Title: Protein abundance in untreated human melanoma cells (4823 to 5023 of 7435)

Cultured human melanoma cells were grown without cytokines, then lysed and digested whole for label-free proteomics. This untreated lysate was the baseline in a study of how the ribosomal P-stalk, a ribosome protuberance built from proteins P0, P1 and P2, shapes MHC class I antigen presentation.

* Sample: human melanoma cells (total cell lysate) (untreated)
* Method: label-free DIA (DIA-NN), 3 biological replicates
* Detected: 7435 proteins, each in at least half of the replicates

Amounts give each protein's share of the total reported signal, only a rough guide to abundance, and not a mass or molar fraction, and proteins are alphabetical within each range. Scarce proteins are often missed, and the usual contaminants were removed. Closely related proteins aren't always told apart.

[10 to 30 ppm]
* ACVR1B/TGFBR1
* AKAP8
* ALKBH5
* AMACR
* ANKIB1
* ARNT2
* B3GAT3
* C2CD5
* CBR4
* CD109
* CHTF8
* CKS1B
* DNLZ
* EPB41
* FBXW8
* IBTK
* LRP8
* LTBR
* MBNL1
* MFSD10
* MFSD8
* MIA3
* MRPS12
* MRPS24
* MTHFR
* NBEA
* NCOA6
* NDUFA2
* NSD3
* PCTP
* PLXNA1
* POLD4
* RABL2B
* RABL3
* RIGI
* SAMD4B
* SHFL
* SIRT6
* SPAG1
* SPATA20
* SPECC1
* STARD10
* TGS1
* TONSL
* TRAPPC13
* TTPAL
* WBP4
* WDR59
* ZBED1
* ZC2HC1A
* ZC3H11A
* ZCCHC4
* ZNF618

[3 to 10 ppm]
* A1BG
* ABCC1
* ABCC10
* ACYP2
* ADAM15
* ADAT1
* AFAP1L2
* AGO2
* AGPAT2
* AKAP8L
* AP5S1
* APLF
* ATP13A2
* ATP5ME
* ATP5MK
* BAZ1B
* BLTP1
* BOLA3
* C1GALT1
* CBL
* CCDC91
* CD58
* CHPF2
* CHTF18
* CNDP1
* CNK3/IPCEF1/CNKSR3
* CRCP
* CTNNAL1
* CTSH
* CTSK
* CYB5R2
* DAP3
* DDAH1
* DEGS1
* DGUOK
* DIAPH3
* DNAJC5
* DNTTIP1
* DOCK1
* DOCK11
* DTWD2
* EMC4
* EMC7
* EXOC6
* FADS1
* FBXL20
* FBXO30
* FBXW2
* FCHO2
* GALNS
* GARRE1
* GCAT
* GDPGP1
* GEMIN8
* GID4
* GLUD2
* GMEB2
* GOLGA7
* GON7
* GRK6
* GSTZ1
* H1-2
* HAUS5
* HS2ST1
* IDH2
* IDUA
* IFITM3
* ITFG1
* ITGA5
* ITGA7
* JAG1
* KATNB1
* KIDINS220
* KLHL12
* LEMD2
* LMNB2
* LMTK2
* LRMDA
* MAP2
* MAP4K5
* MAP9
* MAPKAP1
* MGME1
* MGRN1
* MINPP1
* MLYCD
* MMP15
* MRPL13
* MRPL21
* MRPL24
* MTIF2
* MYOF
* NARF
* NCOA1
* NOA1
* NOP10
* NXT2/NXT1
* OPA1
* OXCT1
* PAFAH2
* PAGE5
* PAXIP1
* PDCD2L
* PGAP4
* PGAP6
* PGS1
* PIK3CA
* PLEKHM2
* POMP
* PPP1R21
* PSMB10
* PWP2
* RAB22A
* RAB24
* RABGAP1L
* RASAL2
* RECQL5
* RHOT2
* RIMOC1
* RRS1
* RWDD1
* RWDD2B
* SERF2
* SESN3
* SIAE
* SLC27A1
* SLC39A1
* SPRED1
* ST3GAL2
* SUOX
* SV2A
* TAPT1
* TBX2
* THNSL1
* TRAF6
* TRIM9
* TTC19
* UHRF1
* UHRF2
* UIMC1
* ULK3
* VPS54
* WDR43
* WDR46
* XXYLT1
* YLPM1
* ZMIZ2
* ZMYM4